CHST6 Carbohydrate sulfotransferase 6 in Homo sapiens [Q9GZX3]

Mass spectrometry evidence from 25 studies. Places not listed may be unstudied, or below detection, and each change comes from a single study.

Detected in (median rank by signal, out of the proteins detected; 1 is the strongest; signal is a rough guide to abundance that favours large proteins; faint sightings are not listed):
* lens capsule  rank 260 of 680 (2 studies, 190 to 320)
* NP/inner annulus fibrosus  rank 340 of 990 (1 study)
* nucleus pulposus  rank 320 of 830 (1 study)
* inner annulus fibrosus  rank 390 of 970 (1 study)
* outer annulus fibrosus  rank 620 of 1500 (1 study)
* articular chondrocytes  rank 1400 of 7200 (1 study)
* uterine fluid  rank 910 of 2400 (1 study)
* aortic valve  rank 1300 of 3800 (1 study)
* bronchoalveolar lavage fluid  rank 2500 of 4600 (1 study)
* nasal mucosa  rank 2400 of 4000 (1 study)
* induced pluripotent stem cells  rank 4400 of 7300 (3 studies, 3500 to 6400)
* hESC-derived organoids  rank 4400 of 7200 (1 study)
* blastocyst  rank 4000 of 5800 (1 study)
* thoracic aorta  rank 4600 of 6800 (1 study)
* iPSC-derived cardiomyocytes  rank 6100 of 11000 (1 study)

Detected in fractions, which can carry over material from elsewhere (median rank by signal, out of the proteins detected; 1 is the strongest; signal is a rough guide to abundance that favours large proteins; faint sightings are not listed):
* iPSC-derived astrocytes, culture medium  rank 790 of 3100 (1 study)

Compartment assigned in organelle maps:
* plasma membrane (UniProt gives Golgi)  U2OS cells

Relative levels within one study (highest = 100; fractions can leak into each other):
* COG-LL-319h cells 100, MHH-CALL-3 cells 80, RCH-ACV cells 56, Kasumi-2 cells 35, down to COG-LL-355h cells 2

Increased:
* extracellular vesicles isolated from human amniotic fluid; term vs second trimester gestation: 2.6-fold (n=6)
* human Huh7 hepatoma cells; 10 mM FAC vs untreated: 1.9-fold (n=4)
* human ReNcell neural stem cells differentiated into neurons; day 8 vs day 0 of neuronal induction, 2D culture: 2.2-fold (n=2)
* human ReNcell neural stem cells differentiated into neurons; day 18 vs day 0 of neuronal induction, 2D culture: 3.3-fold (n=2)
* human ReNcell neural stem cells differentiated into neurons; day 3 vs day 0 of neuronal induction, 3D culture: 1.8-fold (n=2)
* human ReNcell neural stem cells differentiated into neurons; day 8 vs day 0 of neuronal induction, 3D culture: 2.8-fold (n=2)
* human ReNcell neural stem cells differentiated into neurons; day 18 vs day 0 of neuronal induction, 3D culture: 4-fold (n=2)

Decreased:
* patient-derived GNS166 glioma stem cells cultured as adherent neural stem cell cultures; 5 µM FRB44 vs untreated: quantified only in Control (n=4)
* induced hepatocytes differentiated from human iPSCs in culture vs human induced pluripotent stem cells; induced hepatocytes vs iPSCs, both control: quantified only in iPSC control (n=5)
* human KOLF2.1J iPSCs differentiated into neurons in culture; day 3 of neuronal differentiation vs undifferentiated iPSCs: quantified only in day 0 (n=5)
* human TOV-112D ovarian cancer cells treated with transfection reagent; tRNALeu(TAA) transfection vs no tRNA, both with 100 nM camptothecin: 1.6-fold (n=3)

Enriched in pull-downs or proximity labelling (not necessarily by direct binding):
* human cerebrospinal fluid peptides in the flow-through of mixed-mode anion exchange glycopeptide enrichment; nanoparticle set A enrichment vs no nanoparticles: quantified only in Nanoparticle A (n=2)
* human cerebrospinal fluid peptides in the flow-through of mixed-mode anion exchange glycopeptide enrichment; nanoparticle set B enrichment vs no nanoparticles: quantified only in Nanoparticle B (n=2)